# NCU08877 – Glycine cleavage system H protein in Neurospora crassa

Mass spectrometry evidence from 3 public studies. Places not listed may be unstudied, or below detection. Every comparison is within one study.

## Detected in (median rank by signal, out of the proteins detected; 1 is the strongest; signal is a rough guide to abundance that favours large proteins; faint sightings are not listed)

• conidia | no. 600 of 3600 (1 study)
• cultured cells | no. 860 of 3200 (2 studies, 600 to 1100)
• mycelium | no. 1100 of 3600 (1 study)